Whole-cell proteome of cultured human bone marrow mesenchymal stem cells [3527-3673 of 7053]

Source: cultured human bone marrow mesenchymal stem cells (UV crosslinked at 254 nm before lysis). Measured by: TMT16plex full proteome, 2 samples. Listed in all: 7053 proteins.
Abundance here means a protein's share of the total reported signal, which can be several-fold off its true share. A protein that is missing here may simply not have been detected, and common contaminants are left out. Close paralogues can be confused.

{"gene name": "PBXIP1", "protein id": "Q96AQ6", "name": "Pre-B-cell leukemia transcription factor-interacting protein 1", "amount (ppm)": 58}
{"gene name": "KIF20A", "protein id": "O95235", "name": "Kinesin-like protein KIF20A", "amount (ppm)": 58}
{"gene name": "CAMKK2", "protein id": "Q96RR4", "name": "Calcium/calmodulin-dependent protein kinase kinase 2", "amount (ppm)": 58}
{"gene name": "SH2D4A", "protein id": "Q9H788", "name": "SH2 domain-containing protein 4A", "amount (ppm)": 58}
{"gene name": "MRPS30", "protein id": "Q9NP92", "name": "Large ribosomal subunit protein mL65", "amount (ppm)": 58}
{"gene name": "GALM", "protein id": "Q96C23", "name": "Galactose mutarotase", "amount (ppm)": 58}
{"gene name": "MAN1A2", "protein id": "O60476", "name": "Mannosyl-oligosaccharide 1,2-alpha-mannosidase IB", "amount (ppm)": 57}
{"gene name": "PIK3R2", "protein id": "O00459", "name": "Phosphatidylinositol 3-kinase regulatory subunit beta", "amount (ppm)": 57}
{"gene name": "BMP2K", "protein id": "Q9NSY1", "name": "BMP-2-inducible protein kinase", "amount (ppm)": 57}
{"gene name": "MAP2K7", "protein id": "O14733", "name": "Dual specificity mitogen-activated protein kinase kinase 7", "amount (ppm)": 57}
{"gene name": "FAM111A", "protein id": "Q96PZ2", "name": "Serine protease FAM111A", "amount (ppm)": 57}
{"gene name": "PLCD1", "protein id": "P51178", "name": "1-phosphatidylinositol 4,5-bisphosphate phosphodiesterase delta-1", "amount (ppm)": 57}
{"gene name": "SEC11A", "protein id": "H0YNG3", "name": "Signal peptidase complex catalytic subunit SEC11", "amount (ppm)": 57}
{"gene name": "NDUFV2", "protein id": "E7EPT4", "name": "NADH dehydrogenase [ubiquinone] flavoprotein 2, mitochondrial", "amount (ppm)": 57}
{"gene name": "OBSL1", "protein id": "A6NN50", "name": "Obscurin-like protein 1", "amount (ppm)": 57}
{"gene name": "MRPL51", "protein id": "Q4U2R6", "name": "Large ribosomal subunit protein mL51", "amount (ppm)": 57}
{"gene name": "BASP1", "protein id": "P80723", "name": "Brain acid soluble protein 1", "amount (ppm)": 57}
{"gene name": "NME2", "protein id": "P22392", "name": "Nucleoside diphosphate kinase B", "amount (ppm)": 57}
{"gene name": "BDH2", "protein id": "Q9BUT1", "name": "Dehydrogenase/reductase SDR family member 6", "amount (ppm)": 57}
{"gene name": "C1GALT1", "protein id": "Q9NS00", "name": "Glycoprotein-N-acetylgalactosamine 3-beta-galactosyltransferase 1", "amount (ppm)": 57}
{"gene name": "NDUFA2", "protein id": "O43678", "name": "NADH dehydrogenase [ubiquinone] 1 alpha subcomplex subunit 2", "amount (ppm)": 57}
{"gene name": "MCM3AP", "protein id": "O60318", "name": "Germinal-center associated nuclear protein", "amount (ppm)": 57}
{"gene name": "FHL1", "protein id": "Q13642", "name": "Four and a half LIM domains protein 1", "amount (ppm)": 57}
{"gene name": "RALA", "protein id": "P11233", "name": "Ras-related protein Ral-A", "amount (ppm)": 57}
{"gene name": "TCEAL3", "protein id": "Q969E4", "name": "Transcription elongation factor A protein-like 3", "amount (ppm)": 57}
{"gene name": "RAB4A", "protein id": "P20338", "name": "Ras-related protein Rab-4A", "amount (ppm)": 57}
{"gene name": "ZWILCH", "protein id": "Q9H900", "name": "Protein zwilch homolog", "amount (ppm)": 57}
{"gene name": "CFAP36", "protein id": "Q96G28", "name": "Cilia- and flagella-associated protein 36", "amount (ppm)": 57}
{"gene name": "CGGBP1", "protein id": "Q9UFW8", "name": "CGG triplet repeat-binding protein 1", "amount (ppm)": 57}
{"gene name": "LMOD1", "protein id": "P29536", "name": "Leiomodin-1", "amount (ppm)": 57}
{"gene name": "PTPRA", "protein id": "P18433", "name": "Receptor-type tyrosine-protein phosphatase alpha", "amount (ppm)": 57}
{"gene name": "SPAG1", "protein id": "Q07617", "name": "Sperm-associated antigen 1", "amount (ppm)": 57}
{"gene name": "METTL13", "protein id": "Q8N6R0", "name": "eEF1A lysine and N-terminal methyltransferase", "amount (ppm)": 57}
{"gene name": "DUSP12", "protein id": "Q9UNI6", "name": "Dual specificity protein phosphatase 12", "amount (ppm)": 57}
{"gene name": "DBI", "protein id": "A0A0A0MTI5", "name": "Acyl-CoA-binding protein", "amount (ppm)": 57}
{"gene name": "UCK2", "protein id": "Q9BZX2", "name": "Uridine-cytidine kinase 2", "amount (ppm)": 57}
{"gene name": "INTS12", "protein id": "Q96CB8", "name": "Integrator complex subunit 12", "amount (ppm)": 56}
{"gene name": "DUS2", "protein id": "E7EUN9", "name": "tRNA-dihydrouridine(20) synthase", "amount (ppm)": 56}
{"gene name": "CMBL", "protein id": "Q96DG6", "name": "Carboxymethylenebutenolidase homolog", "amount (ppm)": 56}
{"gene name": "PHPT1", "protein id": "Q9NRX4", "name": "14 kDa phosphohistidine phosphatase", "amount (ppm)": 56}
{"gene name": "SELENBP1", "protein id": "Q13228", "name": "Methanethiol oxidase", "amount (ppm)": 56}
{"gene name": "NAT14", "protein id": "Q8WUY8", "name": "Probable N-acetyltransferase 14", "amount (ppm)": 56}
{"gene name": "PTPRK", "protein id": "E9PGC5", "name": "Receptor-type tyrosine-protein phosphatase kappa", "amount (ppm)": 56}
{"gene name": "FADS1", "protein id": "O60427", "name": "Acyl-CoA (8-3)-desaturase", "amount (ppm)": 56}
{"gene name": "NOSIP", "protein id": "A0A075B6F9", "name": "Nitric oxide synthase-interacting protein", "amount (ppm)": 56}
{"gene name": "RPUSD2", "protein id": "Q8IZ73", "name": "Pseudouridylate synthase RPUSD2", "amount (ppm)": 56}
{"gene name": "NEDD8-MDP1", "protein id": "E9PL57", "name": "Protein NEDD8-MDP1", "amount (ppm)": 56}
{"gene name": "CDCA2", "protein id": "E9PEI0", "name": "Cell division cycle-associated protein 2", "amount (ppm)": 56}
{"gene name": "DIABLO", "protein id": "Q9NR28", "name": "Diablo IAP-binding mitochondrial protein", "amount (ppm)": 56}
{"gene name": "SLC26A2", "protein id": "P50443", "name": "Sulfate transporter", "amount (ppm)": 56}
{"gene name": "BLTP3B", "protein id": "A0JNW5", "name": "Bridge-like lipid transfer protein family member 3B", "amount (ppm)": 56}
{"gene name": "GHITM", "protein id": "Q9H3K2", "name": "Growth hormone-inducible transmembrane protein", "amount (ppm)": 56}
{"gene name": "WDR7", "protein id": "A2RRE0", "name": "WD repeat-containing protein 7", "amount (ppm)": 56}
{"gene name": "STX2", "protein id": "P32856", "name": "Syntaxin-2", "amount (ppm)": 56}
{"gene name": "YAP1", "protein id": "P46937", "name": "Transcriptional coactivator YAP1", "amount (ppm)": 56}
{"gene name": "PTPRF", "protein id": "P10586", "name": "Receptor-type tyrosine-protein phosphatase F", "amount (ppm)": 56}
{"gene name": "TCEB1", "protein id": "E5RHG8", "name": "Transcription elongation factor B polypeptide 1", "amount (ppm)": 56}
{"gene name": "CCDC137", "protein id": "I3L0U5", "name": "Coiled-coil domain-containing protein 137", "amount (ppm)": 56}
{"gene name": "ORC3", "protein id": "Q9UBD5", "name": "Origin recognition complex subunit 3", "amount (ppm)": 56}
{"gene name": "AP1S1", "protein id": "H7C1E4", "name": "AP-1 complex subunit sigma-1A", "amount (ppm)": 56}
{"gene name": "CENPC", "protein id": "Q03188", "name": "Centromere protein C", "amount (ppm)": 56}
{"gene name": "ABHD16A", "protein id": "O95870", "name": "Phosphatidylserine lipase ABHD16A", "amount (ppm)": 56}
{"gene name": "NEPRO", "protein id": "Q6NW34", "name": "Nucleolus and neural progenitor protein", "amount (ppm)": 56}
{"gene name": "FBLIM1", "protein id": "E7EWE8", "name": "Filamin-binding LIM protein 1", "amount (ppm)": 56}
{"gene name": "STING1", "protein id": "Q86WV6", "name": "Stimulator of interferon genes protein", "amount (ppm)": 56}
{"gene name": "SRPK2", "protein id": "P78362", "name": "SRSF protein kinase 2", "amount (ppm)": 56}
{"gene name": "HIBADH", "protein id": "P31937", "name": "3-hydroxyisobutyrate dehydrogenase, mitochondrial", "amount (ppm)": 56}
{"gene name": "BACC1", "protein id": "Q8IXM2", "name": "BPTF-associated chromatin complex component 1", "amount (ppm)": 56}
{"gene name": "MB21D2", "protein id": "Q8IYB1", "name": "Nucleotidyltransferase MB21D2", "amount (ppm)": 56}
{"gene name": "THG1L", "protein id": "Q9NWX6", "name": "Probable tRNA(His) guanylyltransferase", "amount (ppm)": 56}
{"gene name": "JAM3", "protein id": "Q9BX67", "name": "Junctional adhesion molecule C", "amount (ppm)": 56}
{"gene name": "DNAJC1", "protein id": "Q96KC8", "name": "DnaJ homolog subfamily C member 1", "amount (ppm)": 56}
{"gene name": "IQGAP2", "protein id": "Q13576", "name": "Ras GTPase-activating-like protein IQGAP2", "amount (ppm)": 56}
{"gene name": "EXOSC9", "protein id": "Q06265", "name": "Exosome complex component RRP45", "amount (ppm)": 56}
{"gene name": "UAP1L1", "protein id": "Q3KQV9", "name": "UDP-N-acetylhexosamine pyrophosphorylase-like protein 1", "amount (ppm)": 56}
{"gene name": "THBS2", "protein id": "P35442", "name": "Thrombospondin-2", "amount (ppm)": 56}
{"gene name": "NUSAP1", "protein id": "Q9BXS6", "name": "Nucleolar and spindle-associated protein 1", "amount (ppm)": 56}
{"gene name": "STEAP3", "protein id": "Q658P3", "name": "Metalloreductase STEAP3", "amount (ppm)": 56}
{"gene name": "FMNL2", "protein id": "Q96PY5", "name": "Formin-like protein 2", "amount (ppm)": 55}
{"gene name": "PIGG", "protein id": "Q5H8A4", "name": "GPI ethanolamine phosphate transferase 2, catalytic subunit", "amount (ppm)": 55}
{"gene name": "ANAPC5", "protein id": "F5H0F9", "name": "Anaphase-promoting complex subunit 5", "amount (ppm)": 55}
{"gene name": "ADI1", "protein id": "Q9BV57", "name": "Acireductone dioxygenase", "amount (ppm)": 55}
{"gene name": "SMYD5", "protein id": "Q6GMV2", "name": "Protein-lysine N-trimethyltransferase SMYD5", "amount (ppm)": 55}
{"gene name": "FAIM", "protein id": "Q9NVQ4", "name": "Fas apoptotic inhibitory molecule 1", "amount (ppm)": 55}
{"gene name": "HSD17B11", "protein id": "D6RCD0", "name": "Estradiol 17-beta-dehydrogenase 11", "amount (ppm)": 55}
{"gene name": "POFUT2", "protein id": "Q9Y2G5", "name": "GDP-fucose protein O-fucosyltransferase 2", "amount (ppm)": 55}
{"gene name": "PRPS1", "protein id": "P60891", "name": "Ribose-phosphate pyrophosphokinase 1", "amount (ppm)": 55}
{"gene name": "COL4A2", "protein id": "P08572", "name": "Collagen alpha-2(IV) chain", "amount (ppm)": 55}
{"gene name": "RAF1", "protein id": "P04049", "name": "RAF proto-oncogene serine/threonine-protein kinase", "amount (ppm)": 55}
{"gene name": "ECD", "protein id": "O95905", "name": "Protein ecdysoneless homolog", "amount (ppm)": 55}
{"gene name": "STAMBP", "protein id": "O95630", "name": "STAM-binding protein", "amount (ppm)": 55}
{"gene name": "PHKA1", "protein id": "A6NMN0", "name": "Phosphorylase b kinase regulatory subunit alpha, skeletal muscle isoform", "amount (ppm)": 55}
{"gene name": "TMEM131", "protein id": "Q92545", "name": "Transmembrane protein 131", "amount (ppm)": 55}
{"gene name": "BABAM1", "protein id": "Q9NWV8", "name": "BRISC and BRCA1-A complex member 1", "amount (ppm)": 55}
{"gene name": "PPT1", "protein id": "P50897", "name": "Palmitoyl-protein thioesterase 1", "amount (ppm)": 55}
{"gene name": "DR1", "protein id": "Q01658", "name": "Protein Dr1", "amount (ppm)": 55}
{"gene name": "MED27", "protein id": "Q6P2C8", "name": "Mediator of RNA polymerase II transcription subunit 27", "amount (ppm)": 55}
{"gene name": "ABLIM3", "protein id": "A0A0C4DGA7", "name": "Actin-binding LIM protein 3", "amount (ppm)": 55}
{"gene name": "TTYH3", "protein id": "Q9C0H2", "name": "Protein tweety homolog 3", "amount (ppm)": 55}
{"gene name": "GADD45GIP1", "protein id": "Q8TAE8", "name": "Large ribosomal subunit protein mL64", "amount (ppm)": 55}
{"gene name": "SMYD3", "protein id": "Q9H7B4", "name": "Histone-lysine N-methyltransferase SMYD3", "amount (ppm)": 55}
{"gene name": "ATP5L", "protein id": "E9PN17", "name": "ATP synthase subunit g, mitochondrial", "amount (ppm)": 55}
{"gene name": "LRRC8C", "protein id": "Q8TDW0", "name": "Volume-regulated anion channel subunit LRRC8C", "amount (ppm)": 55}
{"gene name": "ARHGAP21", "protein id": "Q5T5U3", "name": "Rho GTPase-activating protein 21", "amount (ppm)": 55}
{"gene name": "SSU72", "protein id": "Q9NP77", "name": "RNA polymerase II subunit A C-terminal domain phosphatase SSU72", "amount (ppm)": 55}
{"gene name": "TIMMDC1", "protein id": "Q9NPL8", "name": "Complex I assembly factor TIMMDC1, mitochondrial", "amount (ppm)": 55}
{"gene name": "UVRAG", "protein id": "E9PR71", "name": "UV radiation resistance-associated gene protein", "amount (ppm)": 55}
{"gene name": "FIBP", "protein id": "O43427", "name": "Acidic fibroblast growth factor intracellular-binding protein", "amount (ppm)": 55}
{"gene name": "MRPL30", "protein id": "Q8TCC3", "name": "Large ribosomal subunit protein uL30m", "amount (ppm)": 55}
{"gene name": "TMEM237", "protein id": "Q96Q45", "name": "Transmembrane protein 237", "amount (ppm)": 55}
{"gene name": "NUP58", "protein id": "H7BYF2", "name": "Nucleoporin p58/p45", "amount (ppm)": 55}
{"gene name": "RIOX2", "protein id": "Q8IUF8", "name": "Ribosomal oxygenase 2", "amount (ppm)": 55}
{"gene name": "ABI2", "protein id": "A0A0C4DG21", "name": "Abl interactor 2", "amount (ppm)": 55}
{"gene name": "TMEM9B", "protein id": "Q9NQ34", "name": "Transmembrane protein 9B", "amount (ppm)": 55}
{"gene name": "RTN1", "protein id": "Q16799", "name": "Reticulon-1", "amount (ppm)": 54}
{"gene name": "ORC4", "protein id": "O43929", "name": "Origin recognition complex subunit 4", "amount (ppm)": 54}
{"gene name": "SNX29", "protein id": "Q8TEQ0", "name": "Sorting nexin-29", "amount (ppm)": 54}
{"gene name": "GALNT5", "protein id": "Q7Z7M9", "name": "Polypeptide N-acetylgalactosaminyltransferase 5", "amount (ppm)": 54}
{"gene name": "USP36", "protein id": "Q9P275", "name": "Ubiquitin carboxyl-terminal hydrolase 36", "amount (ppm)": 54}
{"gene name": "UBE2S", "protein id": "Q16763", "name": "Ubiquitin-conjugating enzyme E2 S", "amount (ppm)": 54}
{"gene name": "OTUD7B", "protein id": "Q6GQQ9", "name": "OTU domain-containing protein 7B", "amount (ppm)": 54}
{"gene name": "GRK2", "protein id": "P25098", "name": "Beta-adrenergic receptor kinase 1", "amount (ppm)": 54}
{"gene name": "WDR13", "protein id": "A0A087X091", "name": "WD repeat-containing protein 13", "amount (ppm)": 54}
{"gene name": "MED16", "protein id": "Q9Y2X0", "name": "Mediator of RNA polymerase II transcription subunit 16", "amount (ppm)": 54}
{"gene name": "PHKG2", "protein id": "J3KNN3", "name": "Phosphorylase b kinase gamma catalytic chain, liver/testis isoform", "amount (ppm)": 54}
{"gene name": "AKAP10", "protein id": "O43572", "name": "A-kinase anchor protein 10, mitochondrial", "amount (ppm)": 54}
{"gene name": "UBE2D3", "protein id": "A0A087WY85", "name": "Ubiquitin-conjugating enzyme E2 D3", "amount (ppm)": 54}
{"gene name": "PHF5A", "protein id": "Q7RTV0", "name": "PHD finger-like domain-containing protein 5A", "amount (ppm)": 54}
{"gene name": "CNBP", "protein id": "P62633", "name": "CCHC-type zinc finger nucleic acid binding protein", "amount (ppm)": 54}
{"gene name": "PGRMC1", "protein id": "O00264", "name": "Membrane-associated progesterone receptor component 1", "amount (ppm)": 54}
{"gene name": "FGF2", "protein id": "A0A087WUF6", "name": "Fibroblast growth factor", "amount (ppm)": 54}
{"gene name": "SERPINB2", "protein id": "P05120", "name": "Plasminogen activator inhibitor 2", "amount (ppm)": 54}
{"gene name": "NECTIN2", "protein id": "Q92692", "name": "Nectin-2", "amount (ppm)": 54}
{"gene name": "SYNJ1", "protein id": "A0A0D9SGJ6", "name": "Synaptojanin-1", "amount (ppm)": 54}
{"gene name": "FCHSD1", "protein id": "Q86WN1", "name": "F-BAR and double SH3 domains protein 1", "amount (ppm)": 54}
{"gene name": "A0A0A0MS59", "protein id": "A0A0A0MS59", "name": "Helicase SRCAP", "amount (ppm)": 54}
{"gene name": "DHX8", "protein id": "F5H658", "name": "ATP-dependent RNA helicase DHX8", "amount (ppm)": 54}
{"gene name": "DERL1", "protein id": "B4E1G1", "name": "Derlin", "amount (ppm)": 54}
{"gene name": "EXOSC2", "protein id": "Q13868", "name": "Exosome complex component RRP4", "amount (ppm)": 54}
{"gene name": "PIP5K1A", "protein id": "A6PW57", "name": "Phosphatidylinositol 4-phosphate 5-kinase type-1 alpha", "amount (ppm)": 54}
{"gene name": "SPRYD7", "protein id": "Q5W111", "name": "SPRY domain-containing protein 7", "amount (ppm)": 54}
{"gene name": "SYF2", "protein id": "O95926", "name": "Pre-mRNA-splicing factor SYF2", "amount (ppm)": 54}
{"gene name": "ISYNA1", "protein id": "Q9NPH2", "name": "Inositol-3-phosphate synthase 1", "amount (ppm)": 54}
{"gene name": "BROX", "protein id": "Q5VW32", "name": "BRO1 domain-containing protein BROX", "amount (ppm)": 54}
{"gene name": "PIEZO1", "protein id": "Q92508", "name": "Piezo-type mechanosensitive ion channel component 1", "amount (ppm)": 54}
{"gene name": "CHPF", "protein id": "Q8IZ52", "name": "Chondroitin sulfate synthase 2", "amount (ppm)": 54}
{"gene name": "KANK1", "protein id": "Q14678", "name": "KN motif and ankyrin repeat domain-containing protein 1", "amount (ppm)": 54}